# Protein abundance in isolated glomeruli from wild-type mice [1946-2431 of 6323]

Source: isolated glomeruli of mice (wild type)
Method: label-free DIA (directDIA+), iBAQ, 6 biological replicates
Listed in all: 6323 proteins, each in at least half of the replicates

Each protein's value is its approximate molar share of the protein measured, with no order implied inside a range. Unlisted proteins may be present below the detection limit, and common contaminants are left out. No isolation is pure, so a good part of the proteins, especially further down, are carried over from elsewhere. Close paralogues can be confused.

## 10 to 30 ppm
Aamdc, Mth938 domain-containing protein
Aatf, Protein AATF
Abat, 4-aminobutyrate aminotransferase, mitochondrial
Abcf2, ATP-binding cassette sub-family F member 2
Abhd16a, Phosphatidylserine lipase ABHD16A
Abitram, Protein Abitram
Acadsb, Short/branched chain specific acyl-CoA dehydrogenase, mitochondrial
Acot7, Cytosolic acyl coenzyme A thioester hydrolase
Acp2, Lysosomal acid phosphatase
Acp5, Tartrate-resistant acid phosphatase type 5
Acsm1, Acyl-coenzyme A synthetase ACSM1, mitochondrial
Acy1, Aminoacylase-1
Afap1, Actin filament-associated protein 1
Agk, Acylglycerol kinase, mitochondrial
Agpat1, 1-acyl-sn-glycerol-3-phosphate acyltransferase alpha
Aida, Axin interactor, dorsalization-associated protein
Ajuba, LIM domain-containing protein ajuba
Akap8l, A-kinase anchor protein 8-like
Aldh5a1, Succinate-semialdehyde dehydrogenase, mitochondrial
Aldh8a1, 2-aminomuconic semialdehyde dehydrogenase
Alkbh3, Alpha-ketoglutarate-dependent dioxygenase alkB homolog 3
Amdhd2, N-acetylglucosamine-6-phosphate deacetylase
Anapc11, Anaphase-promoting complex subunit 11
Ankfy1, Rabankyrin-5
Ankrd46, Ankyrin repeat domain-containing protein 46
Ano6, Anoctamin-6
Aoc3, Amine oxidase [copper-containing] 3
Ap1b1, AP-1 complex subunit beta-1
Ap3d1, AP-3 complex subunit delta-1
Apbb2, Amyloid beta precursor protein binding family B member 2
Apoa1, Apolipoprotein A-I
Aprt, Adenine phosphoribosyltransferase
Arap3, Arf-GAP with Rho-GAP domain, ANK repeat and PH domain-containing protein 3
Arfgap3, ADP-ribosylation factor GTPase-activating protein 3
Arglu1, Arginine and glutamate-rich protein 1
Arhgap1, Rho GTPase-activating protein 1
Arhgap18, Rho GTPase-activating protein 18
Arid1a, AT-rich interactive domain-containing protein 1A
Arl14ep, ARL14 effector protein
Arl15, ADP-ribosylation factor-like protein 15
Arpp19, cAMP-regulated phosphoprotein 19
Asah1, Acid ceramidase
Atf1, Cyclic AMP-dependent transcription factor ATF-1
Atg3, Ubiquitin-like-conjugating enzyme ATG3
Atp6v0a1, V-type proton ATPase 116 kDa subunit a 1
Atp6v1h, V-type proton ATPase subunit H
Bad, Bcl2-associated agonist of cell death
Bag5, BAG family molecular chaperone regulator 5
Bag6, Large proline-rich protein BAG6
Bbip1, BBSome interacting protein 1
Bicd2, Protein bicaudal D homolog 2
Bloc1s1, Biogenesis of lysosome-related organelles complex 1 subunit 1
Bloc1s5, Biogenesis of lysosome-related organelles complex 1 subunit 5
Borcs7, BLOC-1-related complex subunit 7
Borcs8, BLOC-1-related complex subunit 8
Brd2, Bromodomain-containing protein 2
Brix1, Ribosome biogenesis protein BRX1 homolog
Bsg, Basigin
Btnl9, Butyrophilin-like protein 9
C1qb, Complement C1q subcomponent subunit B
C2cd2l, Phospholipid transfer protein C2CD2L
Camk2g, Calcium/calmodulin-dependent protein kinase type II subunit gamma
Cand1, Cullin-associated NEDD8-dissociated protein 1
Cask, Peripheral plasma membrane protein CASK
Casp8, Caspase-8
Cbfb, Core-binding factor subunit beta
Ccdc102a, Coiled-coil domain-containing protein 102A
Ccdc22, Coiled-coil domain-containing protein 22
Ccdc91, Coiled-coil domain-containing protein 91
Ccdc93, Coiled-coil domain-containing protein 93
Ccdc97, Coiled-coil domain-containing protein 97
Ccn2, CCN family member 2
Cd300lg, CMRF35-like molecule 9
Celf1, CUGBP Elav-like family member 1
Celf2, CUGBP Elav-like family member 2
Cfdp1, Craniofacial development protein 1
Chordc1, Cysteine and histidine-rich domain-containing protein 1
Chpt1, Cholinephosphotransferase 1
Cisd3, CDGSH iron-sulfur domain-containing protein 3, mitochondrial
Ckmt1, Creatine kinase U-type, mitochondrial
Clec1a, C-type lectin domain family 1 member A
Clint1, Clathrin interactor 1
Clip2, CAP-Gly domain-containing linker protein 2
Clns1a, Methylosome subunit pICln
Cmc1, COX assembly mitochondrial protein homolog
Cmc2, COX assembly mitochondrial protein 2 homolog
Cnot3, CCR4-NOT transcription complex subunit 3
Cobll1, Cordon-bleu protein-like 1
Col18a1, Collagen alpha-1(XVIII) chain
Commd2, COMM domain-containing protein 2
Copz1, Coatomer subunit zeta-1
Coro1a, Coronin-1A
Cpd, Carboxypeptidase D
Cplx2, Complexin-2
Cpox, Oxygen-dependent coproporphyrinogen-III oxidase, mitochondrial
Cpped1, Serine/threonine-protein phosphatase CPPED1
Cpsf4, Cleavage and polyadenylation specificity factor subunit 4
Cpt1a, Carnitine O-palmitoyltransferase 1, liver isoform
Crtc1, CREB-regulated transcription coactivator 1
Csde1, Cold shock domain-containing protein E1
Csk, Tyrosine-protein kinase CSK
Csnk1a1, Casein kinase I isoform alpha
Csnk1d, Casein kinase I isoform delta
Csnk2a1, Casein kinase II subunit alpha
Ctdp1, RNA polymerase II subunit A C-terminal domain phosphatase
Ctnnbl1, Beta-catenin-like protein 1
Cuedc1, CUE domain-containing protein 1
Cutc, Copper homeostasis protein cutC homolog
Cxcl12, Stromal cell-derived factor 1
Cyp4a12a, Cytochrome P450 4A12A
Cyrib, CYFIP-related Rac1 interactor B
Cys1, Cystin-1
Daam2, Disheveled-associated activator of morphogenesis 2
Dach1, Dachshund homolog 1
Ddx39a, ATP-dependent RNA helicase DDX39A
Ddx50, ATP-dependent RNA helicase DDX50
Ddx56, Probable ATP-dependent RNA helicase DDX56
Ddx6, Probable ATP-dependent RNA helicase DDX6
Derpc, Decreased expression in renal and prostate cancer protein
Dhodh, Dihydroorotate dehydrogenase (quinone), mitochondrial
Dnajc11, DnaJ homolog subfamily C member 11
Dnajc7, DnaJ homolog subfamily C member 7
Dnph1, 5-hydroxymethyl-dUMP N-hydrolase
Dpp3, Dipeptidyl peptidase 3
Edc4, Enhancer of mRNA-decapping protein 4
Eftud2, 116 kDa U5 small nuclear ribonucleoprotein component
Eif2a, Eukaryotic translation initiation factor 2A
Eif3e, Eukaryotic translation initiation factor 3 subunit E
Eif3f, Eukaryotic translation initiation factor 3 subunit F
Eif3g, Eukaryotic translation initiation factor 3 subunit G
Eif3h, Eukaryotic translation initiation factor 3 subunit H
Elf1, ETS-related transcription factor Elf-1
Emc10, ER membrane protein complex subunit 10
Eml1, Echinoderm microtubule-associated protein-like 1
Eno3, Beta-enolase
Ephx2, Bifunctional epoxide hydrolase 2
Exoc8, Exocyst complex component 8
Exosc1, Exosome complex component CSL4
Exosc5, Exosome complex component RRP46
Exosc8, Exosome complex component RRP43
F11r, Junctional adhesion molecule A
Fadd, FAS-associated death domain protein
Fam50a, Protein FAM50A
Fam89b, Leucine repeat adapter protein 25
Farp1, FERM, ARHGEF and pleckstrin domain-containing protein 1
Fbln1, Fibulin-1
Fcho2, F-BAR domain only protein 2
Fdps, Farnesyl pyrophosphate synthase
Fis1, Mitochondrial fission 1 protein
Fkbp9, Peptidyl-prolyl cis-trans isomerase FKBP9
Fmnl2, Formin-like protein 2
Fmo1, Flavin-containing monooxygenase 1
Folr1, Folate receptor alpha
Foxk1, Forkhead box protein K1
Fuom, Fucose mutarotase
Fyttd1, UAP56-interacting factor
Gadd45gip1, Large ribosomal subunit protein mL64
Galk1, Galactokinase
Ganab, Neutral alpha-glucosidase AB
Gas7, Growth arrest-specific protein 7
Gata3, Trans-acting T-cell-specific transcription factor GATA-3
Gatm, Glycine amidinotransferase, mitochondrial
Gbe1, 1,4-alpha-glucan-branching enzyme
Gbp7, Guanylate-binding protein 7
Gcat, 2-amino-3-ketobutyrate coenzyme A ligase, mitochondrial
Gcdh, Glutaryl-CoA dehydrogenase, mitochondrial
Gimap5, GTPase IMAP family member 5
Gja5, Gap junction alpha-5 protein
Gng10, Guanine nucleotide-binding protein G(I)/G(S)/G(O) subunit gamma-10
Gng2, Guanine nucleotide-binding protein G(I)/G(S)/G(O) subunit gamma-2
Golga5, Golgin subfamily A member 5
Gopc, Golgi-associated PDZ and coiled-coil motif-containing protein
Gpatch11, G patch domain-containing protein 11
Gpd1l, Glycerol-3-phosphate dehydrogenase 1-like protein
Gprin3, G protein-regulated inducer of neurite outgrowth 3
Gstz1, Maleylacetoacetate isomerase
Gtf2f1, General transcription factor IIF subunit 1
Hax1, HCLS1-associated protein X-1
Hccs, Holocytochrome c-type synthase
Hebp1, Heme-binding protein 1
Hexa, Beta-hexosaminidase subunit alpha
Hgs, Hepatocyte growth factor-regulated tyrosine kinase substrate
Hmgcl, Hydroxymethylglutaryl-CoA lyase, mitochondrial
Hopx, Homeodomain-only protein
Hsdl2, Hydroxysteroid dehydrogenase-like protein 2
Iars2, Isoleucine--tRNA ligase, mitochondrial
Ift20, Intraflagellar transport protein 20 homolog
Igkv9-120, Immunoglobulin kappa chain variable 9-120
Iglon5, IgLON family member 5
Ilf2, Interleukin enhancer-binding factor 2
Impdh2, Inosine-5'-monophosphate dehydrogenase 2
Inip, SOSS complex subunit C
Inppl1, Phosphatidylinositol 3,4,5-trisphosphate 5-phosphatase 2
Irf2, Interferon regulatory factor 2
Irf2bp2, Interferon regulatory factor 2-binding protein 2
Isg15, Ubiquitin-like protein ISG15
Isoc2a, Isochorismatase domain-containing protein 2A
Ist1, IST1 homolog
Itga4, Integrin alpha-4
Itga5, Integrin alpha-5
Itpkb, Kinase
Itprid2, Protein ITPRID2
Itsn1, Intersectin-1
Jchain, Immunoglobulin J chain
Jpt1, Jupiter microtubule associated homolog 1
Kars1, Lysine--tRNA ligase
Kdsr, 3-ketodihydrosphingosine reductase
Kif13b, Kinesin family member 13B
Kif3b, Kinesin-like protein KIF3B
Kyat3, Kynurenine--oxoglutarate transaminase 3
Lama1, Laminin subunit alpha-1
Lamtor5, Ragulator complex protein LAMTOR5
Larp7, La-related protein 7
Lbh, Protein LBH
Lcp1, Plastin-2
Lemd3, Inner nuclear membrane protein Man1
Lix1l, LIX1-like protein
Lrch3, DISP complex protein LRCH3
Lrpprc, Leucine-rich PPR motif-containing protein, mitochondrial
Lsm8, U6 snRNA-associated Sm-like protein LSm8
Luc7l3, Luc7-like protein 3
Macf1, Microtubule-actin cross-linking factor 1, isoforms 1/2/3/4
Macrod1, ADP-ribose glycohydrolase MACROD1
Mafk, Transcription factor MafK
Man2b2, Epididymis-specific alpha-mannosidase
Mbl2, Mannose-binding protein C
Mcc, Mutated in colorectal cancers
Mccc1, Methylcrotonoyl-CoA carboxylase subunit alpha, mitochondrial
Med22, Mediator of RNA polymerase II transcription subunit 22
Med9, Mediator of RNA polymerase II transcription subunit 9
Mlst8, Target of rapamycin complex subunit LST8
Mmaa, Methylmalonic aciduria type A homolog, mitochondrial
Mmab, Corrinoid adenosyltransferase MMAB
Mmgt1, ER membrane protein complex subunit 5
Mmut, Methylmalonyl-CoA mutase, mitochondrial
Morf4l1, Mortality factor 4-like protein 1
Mrpl11, Large ribosomal subunit protein uL11m
Mrpl17, Large ribosomal subunit protein bL17m
Mrpl23, Large ribosomal subunit protein uL23m
Mrpl34, Large ribosomal subunit protein bL34m
Mrpl41, Large ribosomal subunit protein mL41
Mrpl43, Large ribosomal subunit protein mL43
Mrpl46, Large ribosomal subunit protein mL46
Mrpl50, Large ribosomal subunit protein mL50
Mrpl53, Large ribosomal subunit protein mL53
Mrpl55, Large ribosomal subunit protein mL55
Mrpl58, Large ribosomal subunit protein mL62
Mrpl9, Large ribosomal subunit protein bL9m
Mrps17, Small ribosomal subunit protein uS17m
Mrrf, Ribosome-recycling factor, mitochondrial
Mrto4, mRNA turnover protein 4 homolog
Mthfd1l, Monofunctional C1-tetrahydrofolate synthase, mitochondrial
Mthfsl, 5-formyltetrahydrofolate cyclo-ligase
Mtx2, Metaxin-2
Mug1, Murinoglobulin-1
Myo1b, Unconventional myosin-Ib
Nab2, NGFI-A-binding protein 2
Nabp2, SOSS complex subunit B1
Naca, Nascent polypeptide-associated complex subunit alpha, muscle-specific form
Naga, Alpha-N-acetylgalactosaminidase
Ncbp2, Nuclear cap-binding protein subunit 2
Ncbp3, Nuclear cap-binding protein subunit 3
Nck1, SH2/SH3 adapter protein Nck1
Nckap1, Nck-associated protein 1
Ndufa3, NADH dehydrogenase [ubiquinone] 1 alpha subcomplex subunit 3
Ndufa9, NADH dehydrogenase [ubiquinone] 1 alpha subcomplex subunit 9, mitochondrial
Ndufaf2, NADH dehydrogenase [ubiquinone] 1 alpha subcomplex assembly factor 2
Ndufb3, NADH dehydrogenase [ubiquinone] 1 beta subcomplex subunit 3
Ndufs3, NADH dehydrogenase [ubiquinone] iron-sulfur protein 3, mitochondrial
Nelfe, Negative elongation factor E
Nfs1, Cysteine desulfurase
Nfyc, Nuclear transcription factor Y subunit gamma
Nmt1, Glycylpeptide N-tetradecanoyltransferase 1
Npl, N-acetylneuraminate lyase
Nploc4, Nuclear protein localization protein 4 homolog
Npm3, Nucleoplasmin-3
Nras, GTPase NRas
Nrp1, Neuropilin-1
Nsmce2, E3 SUMO-protein ligase NSE2
Nsun2, RNA cytosine C(5)-methyltransferase NSUN2
Ntpcr, Cancer-related nucleoside-triphosphatase homolog
Nubp2, Cytosolic Fe-S cluster assembly factor NUBP2
Nudt9, ADP-ribose pyrophosphatase, mitochondrial
Nup50, Nuclear pore complex protein Nup50
Opa3, Optic atrophy 3 protein homolog
Osbp, Oxysterol-binding protein 1
Otud4, OTU domain-containing protein 4
Otud6b, Deubiquitinase OTUD6B
P2rx1, P2X purinoceptor 1
P33monox, Putative monooxygenase p33MONOX
P4ha1, Prolyl 4-hydroxylase subunit alpha-1
Pak1, Serine/threonine-protein kinase PAK 1
Pam16, Mitochondrial import inner membrane translocase subunit TIM16
Papss1, Bifunctional 3'-phosphoadenosine 5'-phosphosulfate synthase 1
Pard3, Partitioning defective 3 homolog
Patj, InaD-like protein
Pcbd2, Pterin-4-alpha-carbinolamine dehydratase 2
Pcbp3, Poly(rC)-binding protein 3
Pccb, Propionyl-CoA carboxylase beta chain, mitochondrial
Pdia5, Protein disulfide-isomerase A5
Pdlim3, PDZ and LIM domain protein 3
Pdlim4, PDZ and LIM domain protein 4
Pdzd11, PDZ domain-containing protein 11
Pef1, Peflin
Pepd, Xaa-Pro dipeptidase
Pf4, Platelet factor 4
Pfas, Phosphoribosylformylglycinamidine synthase
Pgm2, Phosphopentomutase
Pgm3, Phosphoacetylglucosamine mutase
Phldb1, Pleckstrin homology-like domain family B member 1
Phldb2, Pleckstrin homology-like domain family B member 2
Pih1d1, PIH1 domain-containing protein 1
Pitpnb, Phosphatidylinositol transfer protein beta isoform
Pitrm1, Presequence protease, mitochondrial
Pkig, cAMP-dependent protein kinase inhibitor gamma
Pkn2, Serine/threonine-protein kinase N2
Pkp2, Plakophilin-2
Pkp4, Plakophilin-4
Plat, Tissue-type plasminogen activator
Plbd2, Putative phospholipase B-like 2
Plcb1, 1-phosphatidylinositol 4,5-bisphosphate phosphodiesterase beta-1
Plcl1, Inactive phospholipase C-like protein 1
Plekha2, Pleckstrin homology domain-containing family A member 2
Plvap, Plasmalemma vesicle-associated protein
Pnp, Purine nucleoside phosphorylase
Polb, DNA polymerase beta
Polr1h, DNA-directed RNA polymerase I subunit RPA12
Polr2a, DNA-directed RNA polymerase II subunit RPB1
Polr2b, DNA-directed RNA polymerase II subunit RPB2
Por, NADPH--cytochrome P450 reductase
Ppm1f, Protein phosphatase 1F
Ppp1r14a, Protein phosphatase 1 regulatory subunit 14A
Ppp2ca, Serine/threonine-protein phosphatase 2A catalytic subunit alpha isoform
Ppp4c, Serine/threonine-protein phosphatase 4 catalytic subunit
Ppp4r2, Serine/threonine-protein phosphatase 4 regulatory subunit 2
Prkra, Interferon-inducible double-stranded RNA-dependent protein kinase activator A
Prorsd1, Prolyl-tRNA synthetase associated domain-containing protein 1
Prpf31, U4/U6 small nuclear ribonucleoprotein Prp31
Prpf40b, Pre-mRNA-processing factor 40 homolog B
Prps1l3, ribose-phosphate diphosphokinase
Prxl2b, Prostamide/prostaglandin F synthase
Psma3, Proteasome subunit alpha type-3
Psma4, Proteasome subunit alpha type-4
Psmb10, Proteasome subunit beta type-10
Psmd11, 26S proteasome non-ATPase regulatory subunit 11
Psmd5, 26S proteasome non-ATPase regulatory subunit 5
Psmd6, 26S proteasome non-ATPase regulatory subunit 6
Psme2, Proteasome activator complex subunit 2
Psmg3, Proteasome assembly chaperone 3
Psph, Phosphoserine phosphatase
Ptgr3, Prostaglandin reductase-3
Ptpn14, Tyrosine-protein phosphatase non-receptor type 14
Pygb, Glycogen phosphorylase, brain form
Q9CWU4, UPF0690 protein C1orf52 homolog
Qtrt2, Queuine tRNA-ribosyltransferase accessory subunit 2
Rab11fip5, Rab11 family-interacting protein 5
Rab2a, Ras-related protein Rab-2A
Rab31, Ras-related protein Rab-31
Ralb, Ras-related protein Ral-B
Rangap1, Ran GTPase-activating protein 1
Rassf8, Ras association domain-containing protein 8
Rbm5, RNA-binding protein 5
Rbm8a, RNA-binding protein 8A
Reck, Reversion-inducing cysteine-rich protein with Kazal motifs
Rilpl1, RILP-like protein 1
Ring1, E3 ubiquitin-protein ligase RING1
Rnase4, Ribonuclease 4
Robo2, Roundabout homolog 2
Rpa2, Replication protein A 32 kDa subunit
Rprd1a, Regulation of nuclear pre-mRNA domain-containing protein 1A
Rtn4, Reticulon-4
Rufy1, RUN and FYVE domain-containing protein 1
Rybp, RING1 and YY1-binding protein
Sap30l, Histone deacetylase complex subunit SAP30L
Sash1, SAM and SH3 domain-containing protein 1
Scoc, Short coiled-coil protein
Scrib, Protein scribble homolog
Sdhaf1, Succinate dehydrogenase assembly factor 1, mitochondrial
Sec23a, Protein transport protein Sec23A
Sema3g, Semaphorin-3G
Sf3b1, Splicing factor 3B subunit 1
Shc1, SHC-transforming protein 1
She, SH2 domain-containing adapter protein E
Shfl, Shiftless antiviral inhibitor of ribosomal frameshifting protein homolog
Sirt5, NAD-dependent protein deacylase sirtuin-5, mitochondrial
Slc9a3, Sodium/hydrogen exchanger 3
Slmap, Sarcolemmal membrane-associated protein
Sltm, SAFB-like transcription modulator
Smndc1, Survival of motor neuron-related-splicing factor 30
Snapin, SNARE-associated protein Snapin
Snrnp200, U5 small nuclear ribonucleoprotein 200 kDa helicase
Snx18, Sorting nexin-18
Sox18, Transcription factor SOX-18
Sp1, Transcription factor Sp1
Spag7, Sperm-associated antigen 7
Spart, Spartin
Specc1, Cytospin-B
Specc1l, Cytospin-A
Sphk2, Sphingosine kinase 2
Sra1, Steroid receptor RNA activator 1
Srm, Spermidine synthase
Srpra, Signal recognition particle receptor subunit alpha
Srprb, Signal recognition particle receptor subunit beta
Srsf7, Serine/arginine-rich splicing factor 7
Ss18, Protein SSXT
Ssr3, Translocon-associated protein subunit gamma
Stambp, STAM-binding protein
Stard5, StAR-related lipid transfer protein 5
Steep1, STING ER exit protein
Stk24, Serine/threonine-protein kinase 24
Stk39, STE20/SPS1-related proline-alanine-rich protein kinase
Strn, Striatin
Stx17, Syntaxin-17
Stx8, Syntaxin-8
Suox, Sulfite oxidase, mitochondrial
Supt16h, FACT complex subunit SPT16
Supt6h, Transcription elongation factor SPT6
Surf6, Surfeit locus protein 6
Svil, Supervillin
Syap1, Synapse-associated protein 1
Syde1, Rho GTPase-activating protein SYDE1
Syf2, Pre-mRNA-splicing factor SYF2
Synj2bp, Synaptojanin-2-binding protein
Tamalin, General receptor for phosphoinositides 1-associated scaffold protein
Tatdn3, Putative deoxyribonuclease TATDN3
Tbcc, Tubulin-specific chaperone C
Tbxa2r, Thromboxane A2 receptor
Tgfb1, Transforming growth factor beta-1 proprotein
Tgm2, Protein-glutamine gamma-glutamyltransferase 2
Thumpd1, THUMP domain-containing protein 1
Tle5, TLE family member 5
Tmed4, Transmembrane emp24 domain-containing protein 4
Tmed9, Transmembrane emp24 domain-containing protein 9
Tmx3, Protein disulfide-isomerase TMX3
Tnmd, Tenomodulin
Tomm22, Mitochondrial import receptor subunit TOM22 homolog
Tomm5, Mitochondrial import receptor subunit TOM5 homolog
Tp53bp2, Apoptosis-stimulating of p53 protein 2
Tppp3, Tubulin polymerization-promoting protein family member 3
Tradd, Tumor necrosis factor receptor type 1-associated DEATH domain protein
Trappc5, Trafficking protein particle complex subunit 5
Triap1, TP53-regulated inhibitor of apoptosis 1
Trim47, E3 ubiquitin-protein ligase TRIM47
Trim65, E3 ubiquitin-protein ligase TRIM65
Tspan4, Tetraspanin-4
Ttc1, Tetratricopeptide repeat protein 1
Txndc9, Thioredoxin domain-containing protein 9
Txnrd1, Thioredoxin reductase 1, cytoplasmic
Ubap2, Ubiquitin-associated protein 2
Ubl5, Ubiquitin-like protein 5
Ufd1, Ubiquitin recognition factor in ER-associated degradation protein 1
Ugp2, UTP--glucose-1-phosphate uridylyltransferase
Urah, 5-hydroxyisourate hydrolase
Urod, Uroporphyrinogen decarboxylase
Use1, Vesicle transport protein USE1
Usf1, Upstream stimulatory factor 1
Uso1, General vesicular transport factor p115
Usp14, Ubiquitin carboxyl-terminal hydrolase 14
Usp6nl, USP6 N-terminal-like protein
Utp23, rRNA-processing protein UTP23 homolog
Vars1, Valine--tRNA ligase
Vma22, Vacuolar ATPase assembly protein VMA22
Vmac, Vimentin-type intermediate filament-associated coiled-coil protein
Vps26a, Vacuolar protein sorting-associated protein 26A
Vps36, Vacuolar protein-sorting-associated protein 36
Vps37b, Vacuolar protein sorting-associated protein 37B
Washc1, WASH complex subunit 1
Washc2, WASH complex subunit 2
Washc3, WASH complex subunit 3
Wdr13, WD repeat-containing protein 13
Wdr37, WD repeat-containing protein 37
Wdr82, WD repeat-containing protein 82
Xdh, Xanthine dehydrogenase/oxidase
Xpc, DNA repair protein complementing XP-C cells homolog
Xpnpep1, Xaa-Pro aminopeptidase 1
Xrn2, 5'-3' exoribonuclease 2
Ypel5, Protein yippee-like 5
Zc3h11a, Zinc finger CCCH domain-containing protein 11A
Zc3h15, Zinc finger CCCH domain-containing protein 15
Zc3h4, Zinc finger CCCH domain-containing protein 4
Zcchc8, Zinc finger CCHC domain-containing protein 8
Zfp36l2, mRNA decay activator protein ZFP36L2
Znf326, DBIRD complex subunit ZNF326
Znf593, Zinc finger protein 593
Znf787, Zinc finger protein 787
Znrd2, Protein ZNRD2